Proteins in serum-free conditioned medium of untreated human A549 lung carcinoma cells (1 to 236 of 1418)

A549 lung adenocarcinoma cells were grown in serum-containing medium and then kept in serum-free medium for a further day. The medium was then collected, cleared of debris and concentrated before analysis. It contains proteins that the cells secrete or shed, as well as material released from dying cells.

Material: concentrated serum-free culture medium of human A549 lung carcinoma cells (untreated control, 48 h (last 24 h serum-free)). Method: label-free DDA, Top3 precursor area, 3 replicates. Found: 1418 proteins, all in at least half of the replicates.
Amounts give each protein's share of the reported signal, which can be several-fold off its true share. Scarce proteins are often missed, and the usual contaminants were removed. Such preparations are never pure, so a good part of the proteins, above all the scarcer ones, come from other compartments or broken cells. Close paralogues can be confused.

- FN1, Fibronectin [P02751] — 6.2%, usual location: secreted and extracellular space
- ACTB, Actin, cytoplasmic 1 [P60709] — 5.1%, usual location: cytoplasm and cytoskeleton
- TKT, Transketolase [P29401] — 3.6%
- MUC5AC, Mucin-5AC [P98088] — 3.2%, usual location: secreted
- FLNA, Filamin-A [P21333] — 2.7%, usual location: cytoplasm and cell cortex
- FLNB, Filamin-B [O75369] — 2.5%, usual location: cytoplasm and cell cortex
- HSPG2, Basement membrane-specific heparan sulfate proteoglycan core protein [P98160] — 2.3%, usual location: secreted and extracellular space
- LDHB, L-lactate dehydrogenase B chain [P07195] — 2%, usual location: cytoplasm and mitochondrion
- ENO1, Alpha-enolase [P06733] — 1.6%, usual location: cytoplasm and cell membrane
- ALDH1A1, Aldehyde dehydrogenase 1A1 [P00352] — 1.5%, usual location: cytoplasm and cytosol
- LGALS3BP, Galectin-3-binding protein [Q08380] — 1.4%, usual location: secreted and extracellular space
- LAMA5, Laminin subunit alpha-5 [O15230] — 1.4%, usual location: secreted and extracellular space
- LDHA, L-lactate dehydrogenase A chain [P00338] — 1.3%, usual location: cytoplasm
- CLSTN1, Calsyntenin-1 [O94985] — 1.2%, usual location: postsynaptic cell membrane and endoplasmic reticulum
- THBS1, Thrombospondin-1 [P07996] — 1.2%, usual location: secreted and cell surface
- LMNA, Prelamin-A/C [P02545] — 1.2%, usual location: nucleus and nucleoplasm
- HSPA8, Heat shock cognate 71 kDa protein [P11142] — 1.2%, usual location: cytoplasm and melanosome
- PKM, Pyruvate kinase PKM [P14618] — 1.1%, usual location: cytoplasm and nucleus
- PRDX1, Peroxiredoxin-1 [Q06830] — 1.1%, usual location: cytoplasm and melanosome
- ACTN4, Alpha-actinin-4 [O43707] — 1.1%, usual location: nucleus and cytoplasm
- CD44, CD44 antigen [P16070] — 1.1%, usual location: cell membrane and cell projection
- SERPINE1, Plasminogen activator inhibitor 1 [P05121] — 1%, usual location: secreted
- CLU, Clusterin [P10909] — 0.96%, usual location: secreted and cytoplasm
- IGFBP7, Insulin-like growth factor-binding protein 7 [Q16270] — 0.91%, usual location: secreted
- ALDOA, Fructose-bisphosphate aldolase A [P04075] — 0.89%, usual location: cytoplasm and myofibril
- TPI1, Triosephosphate isomerase [P60174] — 0.86%, usual location: cytoplasm
- LAMC1, Laminin subunit gamma-1 [P11047] — 0.81%, usual location: secreted and extracellular space
- TIMP1, Metalloproteinase inhibitor 1 [P01033] — 0.79%, usual location: secreted
- AGRN, Agrin [O00468] — 0.76%, usual location: secreted and extracellular space
- LAMB1, Laminin subunit beta-1 [P07942] — 0.74%, usual location: secreted and extracellular space
- AXL, Tyrosine-protein kinase receptor UFO [P30530] — 0.62%, usual location: cell membrane
- HSPA5, Endoplasmic reticulum chaperone BiP [P11021] — 0.6%, usual location: endoplasmic reticulum and melanosome
- GPC1, Glypican-1 [P35052] — 0.6%, usual location: cell membrane and endosome
- CTSL, Procathepsin L [P07711] — 0.57%, usual location: lysosome and apical cell membrane
- AKR1B10, Aldo-keto reductase family 1 member B10 [O60218] — 0.55%, usual location: lysosome and secreted
- HSP90AA1, Heat shock protein HSP 90-alpha [P07900] — 0.55%, usual location: nucleus and cytoplasm
- ACLY, ATP-citrate synthase [P53396] — 0.55%, usual location: cytoplasm and cytosol
- TGFBI, Transforming growth factor-beta-induced protein ig-h3 [Q15582] — 0.53%, usual location: secreted and extracellular space
- IGFBP4, Insulin-like growth factor-binding protein 4 [P22692] — 0.51%, usual location: secreted
- PLEC, Plectin [Q15149] — 0.5%, usual location: cytoplasm and cytoskeleton
- GOLM1, Golgi membrane protein 1 [Q8NBJ4] — 0.5%, usual location: Golgi
- NPC2, NPC intracellular cholesterol transporter 2 [P61916] — 0.5%, usual location: secreted and endoplasmic reticulum
- LOXL2, Lysyl oxidase homolog 2 [Q9Y4K0] — 0.49%, usual location: secreted and extracellular space
- FSCN1, Fascin [Q16658] — 0.46%, usual location: cytoplasm and cytosol
- VCP, Transitional endoplasmic reticulum ATPase [P55072] — 0.45%, usual location: cytoplasm and cytosol
- CTSB, Cathepsin B [P07858] — 0.45%, usual location: lysosome and melanosome
- NRCAM, Neuronal cell adhesion molecule [Q92823] — 0.44%, usual location: cell membrane and cell projection
- GPI, Glucose-6-phosphate isomerase [P06744] — 0.44%, usual location: cytoplasm and secreted
- EEF2, Elongation factor 2 [P13639] — 0.43%, usual location: cytoplasm and nucleus
- SPTBN1, Spectrin beta chain, non-erythrocytic 1 [Q01082] — 0.4%, usual location: cytoplasm and cytoskeleton
- PGD, 6-phosphogluconate dehydrogenase, decarboxylating [P52209] — 0.38%, usual location: cytoplasm
- SPTAN1, Spectrin alpha chain, non-erythrocytic 1 [Q13813] — 0.35%, usual location: cytoplasm and cytoskeleton
- HSP90AB1, Heat shock protein HSP 90-beta [P08238] — 0.35%, usual location: cytoplasm and melanosome
- ALDH3A1, Aldehyde dehydrogenase, dimeric NADP-preferring [P30838] — 0.33%, usual location: cytoplasm
- APP, Amyloid-beta precursor protein [P05067] — 0.31%, usual location: cell membrane and membrane
- MSN, Moesin [P26038] — 0.3%, usual location: cell membrane and cytoplasm
- FCGBP, IgGFc-binding protein [Q9Y6R7] — 0.3%, usual location: secreted
- PGK1, Phosphoglycerate kinase 1 [P00558] — 0.29%, usual location: cytoplasm and cytosol
- PPIB, Peptidyl-prolyl cis-trans isomerase B [P23284] — 0.29%, usual location: virion and endoplasmic reticulum
- COL7A1, Collagen alpha-1(VII) chain [Q02388] — 0.29%, usual location: secreted and extracellular space
- PAPPA, Pappalysin-1 [Q13219] — 0.28%, usual location: secreted
- QSOX1, Sulfhydryl oxidase 1 [O00391] — 0.28%, usual location: Golgi and secreted
- EEF1A1, Elongation factor 1-alpha 1 [P68104] — 0.28%, usual location: cytoplasm and nucleus
- TUBB4B, Tubulin beta-4B chain [P68371] — 0.28%, usual location: cytoplasm and cytoskeleton
- CTSD, Cathepsin D [P07339] — 0.27%, usual location: lysosome and melanosome
- RPS27A, Ubiquitin-ribosomal protein eS31 fusion protein [P62979] — 0.27%, usual location: cytoplasm and nucleus
- PPIA, Peptidyl-prolyl cis-trans isomerase A [P62937] — 0.27%, usual location: cytoplasm and secreted
- HSPA1B, Heat shock 70 kDa protein 1B [P0DMV9] — 0.26%, usual location: cytoplasm and cytoskeleton
- IGFBP6, Insulin-like growth factor-binding protein 6 [P24592] — 0.26%, usual location: secreted
- PSAP, Prosaposin [P07602] — 0.25%, usual location: lysosome and secreted
- H2BC21, Histone H2B type 2-E [Q16778] — 0.24%, usual location: nucleus and chromosome
- VIM, Vimentin [P08670] — 0.24%, usual location: cytoplasm and cytoskeleton
- NEO1, Neogenin [Q92859] — 0.23%, usual location: cell membrane
- SERPINE2, Glia-derived nexin [P07093] — 0.23%, usual location: secreted and extracellular space
- EIF3L, Eukaryotic translation initiation factor 3 subunit L [Q9Y262] — 0.22%, usual location: cytoplasm
- PSMA6, Proteasome subunit alpha type-6 [P60900] — 0.22%, usual location: cytoplasm and nucleus
- G6PD, Glucose-6-phosphate 1-dehydrogenase [P11413] — 0.22%, usual location: cytoplasm and cytosol
- PFN1, Profilin-1 [P07737] — 0.22%, usual location: cytoplasm and cytoskeleton
- BMP1, Bone morphogenetic protein 1 [P13497] — 0.22%, usual location: Golgi and secreted
- AKR1B1, Aldo-keto reductase family 1 member B1 [P15121] — 0.22%, usual location: cytoplasm
- STC2, Stanniocalcin-2 [O76061] — 0.22%, usual location: secreted
- TXNRD1, Thioredoxin reductase 1, cytoplasmic [Q16881] — 0.21%, usual location: cytoplasm and nucleus
- NCL, Nucleolin [P19338] — 0.21%, usual location: nucleus and nucleolus
- CTSZ, Cathepsin Z [Q9UBR2] — 0.2%, usual location: lysosome
- CALR, Calreticulin [P27797] — 0.2%, usual location: endoplasmic reticulum and cytoplasm
- GAPDH, Glyceraldehyde-3-phosphate dehydrogenase [P04406] — 0.2%, usual location: cytoplasm and cytosol
- C1S, Complement C1s subcomponent [P09871] — 0.2%, usual location: secreted and cell surface
- PVR, Poliovirus receptor [P15151] — 0.2%, usual location: cell membrane and secreted
- COL5A2, Collagen alpha-2(V) chain [P05997] — 0.2%, usual location: secreted and extracellular space
- HNRNPA1, Heterogeneous nuclear ribonucleoprotein A1 [P09651] — 0.2%, usual location: nucleus and cytoplasm
- KRT8, Keratin, type II cytoskeletal 8 [P05787] — 0.19%, usual location: cytoplasm and nucleus
- NME2, Nucleoside diphosphate kinase B [P22392] — 0.19%, usual location: cytoplasm and cell projection
- SDC4, Syndecan-4 [P31431] — 0.19%, usual location: membrane and secreted
- AKR1C3, Aldo-keto reductase family 1 member C3 [P42330] — 0.19%, usual location: cytoplasm
- CLTC, Clathrin heavy chain 1 [Q00610] — 0.19%, usual location: cytoplasmic vesicle membrane and membrane
- C3, Complement C3 [P01024] — 0.18%, usual location: secreted and cell surface
- P4HB, Protein disulfide-isomerase [P07237] — 0.18%, usual location: endoplasmic reticulum and melanosome
- WDR1, WD repeat-containing protein 1 [O75083] — 0.18%, usual location: cytoplasm and cytoskeleton
- NQO1, NAD(P)H dehydrogenase [quinone] 1 [P15559] — 0.18%, usual location: cytoplasm and cytosol
- DKK1, Dickkopf-related protein 1 [O94907] — 0.17%, usual location: secreted
- FAT1, Protocadherin Fat 1 [Q14517] — 0.17%, usual location: cell membrane and nucleus
- TIMP2, Metalloproteinase inhibitor 2 [P16035] — 0.17%, usual location: secreted
- MYH9, Myosin-9 [P35579] — 0.17%, usual location: cytoplasm and cytoskeleton
- CORO1C, Coronin-1C [Q9ULV4] — 0.16%, usual location: cell membrane and cell projection
- DAG1, Dystroglycan 1 [Q14118] — 0.16%, usual location: secreted and extracellular space
- MDH2, Malate dehydrogenase, mitochondrial [P40926] — 0.16%, usual location: mitochondrion
- LMAN2, Vesicular integral-membrane protein VIP36 [Q12907] — 0.16%, usual location: endoplasmic reticulum and Golgi
- FASN, Fatty acid synthase [P49327] — 0.16%, usual location: cytoplasm and melanosome
- PSMB5, Proteasome subunit beta type-5 [P28074] — 0.15%, usual location: cytoplasm and nucleus
- PROCR, Endothelial protein C receptor [Q9UNN8] — 0.15%, usual location: membrane
- GSR, Glutathione reductase, mitochondrial [P00390] — 0.15%, usual location: mitochondrion and cytoplasm
- FBN2, Fibrillin-2 [P35556] — 0.15%, usual location: secreted and extracellular space
- RACK1, Small ribosomal subunit protein RACK1 [P63244] — 0.15%, usual location: cell membrane and cytoplasm
- CD109, CD109 antigen [Q6YHK3] — 0.14%, usual location: cell membrane
- CCT8, T-complex protein 1 subunit theta [P50990] — 0.14%, usual location: cytoplasm and cytoskeleton
- ITGB1, Integrin beta-1 [P05556] — 0.14%, usual location: cell membrane and cell projection
- FSTL1, Follistatin-related protein 1 [Q12841] — 0.14%, usual location: secreted
- HSPA4, Heat shock 70 kDa protein 4 [P34932] — 0.14%, usual location: cytoplasm
- TGOLN2, Trans-Golgi network integral membrane protein 2 [O43493] — 0.14%, usual location: cell membrane and Golgi
- YBX1, Y-box-binding protein 1 [P67809] — 0.14%, usual location: cytoplasm and nucleus
- SRSF1, Serine/arginine-rich splicing factor 1 [Q07955] — 0.14%, usual location: cytoplasm and nucleus
- SMOC1, SPARC-related modular calcium-binding protein 1 [Q9H4F8] — 0.14%, usual location: secreted and extracellular space
- LAMC2, Laminin subunit gamma-2 [Q13753] — 0.14%, usual location: secreted and extracellular space
- GNS, N-acetylglucosamine-6-sulfatase [P15586] — 0.13%, usual location: lysosome
- VCAN, Versican core protein [P13611] — 0.13%, usual location: secreted and extracellular space
- PSMC3, 26S proteasome regulatory subunit 6A [P17980] — 0.13%, usual location: cytoplasm and nucleus
- HSP90B1, Endoplasmin [P14625] — 0.13%, usual location: endoplasmic reticulum and sarcoplasmic reticulum lumen
- GRN, Progranulin [P28799] — 0.13%, usual location: secreted and lysosome
- MAP1B, Microtubule-associated protein 1B [P46821] — 0.13%, usual location: cytoplasm and cytoskeleton
- PSMB6, Proteasome subunit beta type-6 [P28072] — 0.13%, usual location: cytoplasm and nucleus
- PLAU, Urokinase-type plasminogen activator [P00749] — 0.13%, usual location: secreted
- ITGA3, Integrin alpha-3 [P26006] — 0.13%, usual location: cell membrane and cell projection
- SRGN, Serglycin [P10124] — 0.13%, usual location: cytoplasmic granule and cytolytic granule
- MFGE8, Lactadherin [Q08431] — 0.13%, usual location: membrane and secreted
- TPM2, Tropomyosin beta chain [P07951] — 0.13%, usual location: cytoplasm and cytoskeleton
- LDLR, Low-density lipoprotein receptor [P01130] — 0.13%, usual location: cell membrane and membrane
- PTGR1, Prostaglandin reductase 1 [Q14914] — 0.13%, usual location: cytoplasm
- EZR, Ezrin [P15311] — 0.13%, usual location: apical cell membrane and cell projection
- IGFBP3, Insulin-like growth factor-binding protein 3 [P17936] — 0.13%, usual location: secreted and nucleus
- FBLN1, Fibulin-1 [P23142] — 0.13%, usual location: secreted and extracellular space
- TXN, Thioredoxin [P10599] — 0.12%, usual location: nucleus and cytoplasm
- C1R, Complement C1r subcomponent [P00736] — 0.12%, usual location: secreted and cell surface
- EPRS1, Bifunctional glutamate/proline--tRNA ligase [P07814] — 0.12%, usual location: cytoplasm and cytosol
- GGCT, Gamma-glutamylcyclotransferase [O75223] — 0.12%
- MET, Hepatocyte growth factor receptor [P08581] — 0.12%, usual location: membrane and secreted
- YWHAZ, 14-3-3 protein zeta/delta [P63104] — 0.12%, usual location: cytoplasm and melanosome
- PDIA3, Protein disulfide-isomerase A3 [P30101] — 0.11%, usual location: endoplasmic reticulum and melanosome
- VCL, Vinculin [P18206] — 0.11%, usual location: cell membrane and cell junction
- IDH1, Isocitrate dehydrogenase [NADP] cytoplasmic [O75874] — 0.11%, usual location: cytoplasm and cytosol
- DDB1, DNA damage-binding protein 1 [Q16531] — 0.11%, usual location: cytoplasm and nucleus
- PEBP1, Phosphatidylethanolamine-binding protein 1 [P30086] — 0.11%, usual location: cytoplasm
- KRT18, Keratin, type I cytoskeletal 18 [P05783] — 0.11%, usual location: nucleus and cytoplasm
- PLOD1, Procollagen-lysine,2-oxoglutarate 5-dioxygenase 1 [Q02809] — 0.11%, usual location: rough endoplasmic reticulum membrane
- HNRNPA2B1, Heterogeneous nuclear ribonucleoproteins A2/B1 [P22626] — 0.11%, usual location: nucleus and nucleoplasm
- TCP1, T-complex protein 1 subunit alpha [P17987] — 0.11%, usual location: cytoplasm and cytosol
- PDIA4, Protein disulfide-isomerase A4 [P13667] — 0.11%, usual location: endoplasmic reticulum and melanosome
- NUCB1, Nucleobindin-1 [Q02818] — 0.11%, usual location: Golgi and cytoplasm
- PTPRF, Receptor-type tyrosine-protein phosphatase F [P10586] — 0.11%, usual location: membrane
- LTBP3, Latent-transforming growth factor beta-binding protein 3 [Q9NS15] — 0.11%, usual location: secreted and extracellular space
- HMGN1, Non-histone chromosomal protein HMG-14 [P05114] — 0.11%, usual location: nucleus and cytoplasm
- LGMN, Legumain [Q99538] — 0.1%, usual location: lysosome
- MAP4, Microtubule-associated protein 4 [P27816] — 0.1%, usual location: cytoplasm and cytoskeleton
- SLC3A2, Amino acid transporter heavy chain SLC3A2 [P08195] — 0.1%, usual location: apical cell membrane and cell membrane
- ILF3, Interleukin enhancer-binding factor 3 [Q12906] — 0.1%, usual location: nucleus and nucleolus
- SFPQ, Splicing factor, proline- and glutamine-rich [P23246] — 0.1%, usual location: nucleus and cytoplasm
- NRP1, Neuropilin-1 [O14786] — 0.1%, usual location: secreted and mitochondrion
- NRP2, Neuropilin-2 [O60462] — 0.098%, usual location: membrane and secreted
- RPL10A, Large ribosomal subunit protein uL1 [P62906] — 0.098%, usual location: cytoplasm
- PSMB7, Proteasome subunit beta type-7 [Q99436] — 0.097%, usual location: cytoplasm and nucleus
- AHNAK, Neuroblast differentiation-associated protein AHNAK [Q09666] — 0.097%, usual location: nucleus
- NRG1, Pro-neuregulin-1, membrane-bound isoform [Q02297] — 0.097%, usual location: cell membrane and secreted
- COCH, Cochlin [O43405] — 0.097%, usual location: secreted and extracellular space
- COL6A1, Collagen alpha-1(VI) chain [P12109] — 0.096%, usual location: secreted and extracellular space
- ALCAM, CD166 antigen [Q13740] — 0.093%, usual location: cell membrane and cell projection
- SERBP1, SERPINE1 mRNA-binding protein 1 [Q8NC51] — 0.093%, usual location: cytoplasm and nucleus
- TUBA4A, Tubulin alpha-4A chain [P68366] — 0.09%, usual location: cytoplasm and cytoskeleton
- RPS3, Small ribosomal subunit protein uS3 [P23396] — 0.09%, usual location: cytoplasm and nucleus
- NAMPT, Nicotinamide phosphoribosyltransferase [P43490] — 0.09%, usual location: nucleus and cytoplasm
- IQGAP1, Ras GTPase-activating-like protein IQGAP1 [P46940] — 0.09%, usual location: cell membrane and nucleus
- MDH1, Malate dehydrogenase, cytoplasmic [P40925] — 0.085%, usual location: cytoplasm and cytosol
- CAD, Multifunctional protein CAD [P27708] — 0.085%, usual location: cytoplasm and nucleus
- PDGFD, Platelet-derived growth factor D [Q9GZP0] — 0.085%, usual location: secreted
- ACTN1, Alpha-actinin-1 [P12814] — 0.085%, usual location: cytoplasm and cytoskeleton
- ATRN, Attractin [O75882] — 0.084%, usual location: cell membrane and secreted
- DSG2, Desmoglein-2 [Q14126] — 0.084%, usual location: cell membrane and cell junction
- AHCY, Adenosylhomocysteinase [P23526] — 0.082%, usual location: cytoplasm and melanosome
- MUC5B, Mucin-5B [Q9HC84] — 0.082%, usual location: secreted
- HSPB1, Heat shock protein beta-1 [P04792] — 0.081%, usual location: cytoplasm and nucleus
- GALNT2, Polypeptide N-acetylgalactosaminyltransferase 2 [Q10471] — 0.08%, usual location: Golgi and secreted
- SPP1, Osteopontin [P10451] — 0.08%, usual location: secreted
- NPM1, Nucleophosmin [P06748] — 0.08%, usual location: nucleus and nucleolus
- APLP2, Amyloid beta precursor like protein 2 [Q06481] — 0.08%, usual location: cell membrane and nucleus
- PCSK9, Proprotein convertase subtilisin/kexin type 9 [Q8NBP7] — 0.08%, usual location: cytoplasm and secreted
- EIF4B, Eukaryotic translation initiation factor 4B [P23588] — 0.078%
- RPL5, Large ribosomal subunit protein uL18 [P46777] — 0.077%, usual location: cytoplasm and nucleus
- LTA4H, Leukotriene A-4 hydrolase [P09960] — 0.077%, usual location: cytoplasm
- HNRNPL, Heterogeneous nuclear ribonucleoprotein L [P14866] — 0.075%, usual location: nucleus and nucleoplasm
- PEPD, Xaa-Pro dipeptidase [P12955] — 0.074%
- HSPD1, 60 kDa heat shock protein, mitochondrial [P10809] — 0.073%, usual location: mitochondrion
- GALNT10, Polypeptide N-acetylgalactosaminyltransferase 10 [Q86SR1] — 0.073%, usual location: Golgi
- UCHL1, Ubiquitin carboxyl-terminal hydrolase isozyme L1 [P09936] — 0.073%, usual location: cytoplasm and endoplasmic reticulum
- SOD1, Superoxide dismutase [Cu-Zn] [P00441] — 0.072%, usual location: cytoplasm and nucleus
- B4GALT1, Beta-1,4-galactosyltransferase 1 [P15291] — 0.072%, usual location: Golgi and cell membrane
- TFRC, Transferrin receptor protein 1 [P02786] — 0.072%, usual location: cell membrane and melanosome
- STAM2, Signal transducing adapter molecule 2 [O75886] — 0.071%, usual location: cytoplasm and early endosome membrane
- DYNC1H1, Cytoplasmic dynein 1 heavy chain 1 [Q14204] — 0.069%, usual location: cytoplasm and cytoskeleton
- BTD, Biotinidase [P43251] — 0.069%, usual location: secreted and extracellular space
- PABPC1, Polyadenylate-binding protein 1 [P11940] — 0.068%, usual location: cytoplasm and stress granule
- NPTX1, Neuronal pentraxin-1 [Q15818] — 0.068%, usual location: secreted and cytoplasmic vesicle
- ACTR3, Actin-related protein 3 [P61158] — 0.067%, usual location: cytoplasm and cytoskeleton
- CANT1, Soluble calcium-activated nucleotidase 1 [Q8WVQ1] — 0.065%, usual location: endoplasmic reticulum and Golgi
- CTTN, Src substrate cortactin [Q14247] — 0.065%, usual location: cytoplasm and cytoskeleton
- HNRNPK, Heterogeneous nuclear ribonucleoprotein K [P61978] — 0.065%, usual location: cytoplasm and nucleus
- MATN2, Matrilin-2 [O00339] — 0.064%, usual location: secreted
- GSN, Gelsolin [P06396] — 0.064%, usual location: cytoplasm and cytoskeleton
- BCAM, Basal cell adhesion molecule [P50895] — 0.064%, usual location: cell membrane
- PSAT1, Phosphoserine aminotransferase [Q9Y617] — 0.064%
- B2M, Beta-2-microglobulin [P61769] — 0.064%, usual location: secreted and cell surface
- XRCC5, X-ray repair cross-complementing protein 5 [P13010] — 0.064%, usual location: nucleus and nucleolus
- TUBA1C, Tubulin alpha-1C chain [Q9BQE3] — 0.062%, usual location: cytoplasm and cytoskeleton
- EIF2S3, Eukaryotic translation initiation factor 2 subunit 3 [P41091] — 0.061%, usual location: cytoplasm and cytosol
- CCT7, T-complex protein 1 subunit eta [Q99832] — 0.061%, usual location: cytoplasm
- PCNA, Proliferating cell nuclear antigen [P12004] — 0.06%, usual location: nucleus
- PSMB1, Proteasome subunit beta type-1 [P20618] — 0.06%, usual location: cytoplasm and nucleus
- ADGRG6, Adhesion G-protein coupled receptor G6 [Q86SQ4] — 0.059%, usual location: cell membrane
- PLS3, Plastin-3 [P13797] — 0.059%, usual location: cytoplasm
- UGDH, UDP-glucose 6-dehydrogenase [O60701] — 0.058%
- CCT2, T-complex protein 1 subunit beta [P78371] — 0.058%, usual location: cytoplasm
- GAA, Lysosomal alpha-glucosidase [P10253] — 0.058%, usual location: lysosome
- ATIC, Bifunctional purine biosynthesis protein ATIC [P31939] — 0.057%, usual location: cytoplasm and cytosol
- FKBP4, Peptidyl-prolyl cis-trans isomerase FKBP4 [Q02790] — 0.057%, usual location: cytoplasm and cytosol
- DPYSL2, Dihydropyrimidinase-related protein 2 [Q16555] — 0.057%, usual location: cytoplasm and cytosol
- GDI2, Rab GDP dissociation inhibitor beta [P50395] — 0.057%, usual location: cytoplasm and membrane
- LAP3, Cytosol aminopeptidase [P28838] — 0.056%, usual location: cytoplasm
- HSPE1, 10 kDa heat shock protein, mitochondrial [P61604] — 0.055%, usual location: mitochondrion
- EEF1G, Elongation factor 1-gamma [P26641] — 0.055%

Extracellular matrix and basement-membrane proteins are prominent, including fibronectin, perlecan (HSPG2), laminin chains, agrin and thrombospondin-1, as is the airway mucin MUC5AC. Abundant cytosolic proteins such as actin, filamins, transketolase and glycolytic enzymes also appear. These most likely come from cell leakage rather than true secretion.